Title: Eicosapentaenoic acid

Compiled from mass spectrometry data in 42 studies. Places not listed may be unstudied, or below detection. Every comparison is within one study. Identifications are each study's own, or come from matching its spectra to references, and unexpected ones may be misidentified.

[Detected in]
blood plasma (Homo sapiens) | 6 studies
blood serum (Homo sapiens) | 5 studies
feces (Homo sapiens) | 4 studies
heart (Mus musculus) | 2 studies
blood serum (Mus musculus) | 2 studies
liver (Mus musculus) | 2 studies
cecal contents (Mus musculus) | 2 studies
whole animal (Aphaenogaster picea) | 1 study
blood serum (Canis lupus familiaris) | 1 study
jejunum lumen (Homo sapiens) | 1 study
liver (Homo sapiens) | 1 study
intestinal lumen (Homo sapiens) | 1 study
stool (Homo sapiens) | 1 study
thyroid (Homo sapiens) | 1 study
cerebrospinal fluid (Homo sapiens) | 1 study
HEK293T cells (Homo sapiens) | 1 study
red blood cells (Homo sapiens) | 1 study
red blood cells (Homo sapiens with Babesia divergens) | 1 study
clear cell renal cell carcinoma (Homo sapiens) | 1 study
kidney (Homo sapiens) | 1 study
juvenile whole animal (Metacarcinus magister) | 1 study
whole animal (Metacarcinus magister) | 1 study
hypothalamus neurons (Mus musculus) | 1 study
kidney (Mus musculus) | 1 study
small intestine (Mus musculus) | 1 study
cecal contents (Mus musculus with Tritrichomonas musculis) | 1 study
cecum (Mus musculus) | 1 study
cecum (Mus musculus with Tritrichomonas musculis) | 1 study
blood serum (Mus musculus with Tritrichomonas musculis) | 1 study
blood plasma (Mus musculus) | 1 study
liver (Rattus norvegicus) | 1 study
cerebral cortex (Rattus norvegicus) | 1 study
blood plasma (Rattus norvegicus) | 1 study
cultured cells (Trypanosoma brucei brucei) | 1 study
feces (microbial community with Homo sapiens) | 1 study
stool (microbial community with Homo sapiens) | 1 study

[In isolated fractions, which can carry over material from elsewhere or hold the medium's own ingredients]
culture medium (Homo sapiens) | 1 study
brain, tissue homogenate supernatant (Mus musculus with Staphylococcus aureus) | 1 study
galea, tissue homogenate supernatant (Mus musculus with Staphylococcus aureus) | 1 study
periprosthetic tissue, tissue homogenate supernatant (Mus musculus with Staphylococcus aureus) | 1 study

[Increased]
blood plasma from people with Down syndrome vs blood plasma from people without Down syndrome; trisomy 21 vs euploid controls: 1.9× (n=103)
cultured bloodstream-form Trypanosoma brucei brucei strain 427 cells; MMV688776 (0.5 µM, 5 h) vs DMSO: 4.1× (n=3)
cultured bloodstream-form Trypanosoma brucei brucei strain 427 cells; MMV688796 (0.5 µM, 5 h) vs DMSO: 5.1× (n=3)
cultured bloodstream-form Trypanosoma brucei brucei strain 427 cells; MMV688797 (0.5 µM, 5 h) vs DMSO: 2.5× (n=4)
cultured bloodstream-form Trypanosoma brucei brucei strain 427 cells; MMV688958 (0.5 µM, 5 h) vs DMSO: 3.8× (n=4)
human stool samples; Crohn's disease vs non-IBD controls: 2.2× (n=56)
human stool samples; ulcerative colitis vs non-IBD controls: 2× (n=56)
feces of infants and young children; age 2 months vs birth: 3.1× (n=40)
oncocytic (Hürthle cell) thyroid tumor tissue from people vs normal thyroid tissue from people; Hürthle cell tumor vs normal thyroid: 2× (n=18)

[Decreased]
blood plasma of rats fed a low-fat control diet; after meal vs before meal, control low-fat diet: 3.8× (n=10)
blood plasma of rats fed a high-fat diet; after meal vs before meal, high-fat diet: 2.5× (n=10)
blood plasma of rats fed a high-fat diet vs blood plasma of rats fed a low-fat control diet; high-fat diet vs low-fat control diet, before meal: 3.1× (n=10)
blood plasma of rats fed a high-fat diet vs blood plasma of rats fed a low-fat control diet; high-fat diet vs low-fat control diet, after meal: 2× (n=10)
cardiac puncture plasma of male C57BL/6J mice; high-fat diet vs chow diet: 2.7× (n=8)
portal vein plasma of male C57BL/6J mice; high-fat diet vs chow diet: 2.2× (n=7)
serum of adult male mice; 24 h fasted vs fed, both saline-treated: 2.3× (n=4)
cecal contents of male 129S1 mice fed a high-fat diet vs cecal contents of male C57BL/6J mice fed a high-fat diet; 129S1 vs C57BL/6J: 5.7× (n=6)
cecal contents of male 129S6 mice fed a high-fat diet vs cecal contents of male C57BL/6J mice fed a high-fat diet; 129S6 vs C57BL/6J: 4.9× (n=6)
cultured bloodstream-form Trypanosoma brucei brucei strain 427 cells; MMV689028 (0.5 µM, 5 h) vs DMSO: 2.1× (n=4)
complete vascular smooth muscle cell growth medium vs complete vascular smooth muscle cell growth medium, not exposed to cells; medium conditioned 24 h by pulmonary artery smooth muscle cells vs fresh growth medium: 1.5× (n=3)

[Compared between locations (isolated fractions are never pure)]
Mus musculus blood plasma; portal vein plasma vs cardiac plasma, both on chow diet: 2.3× lower (n=8)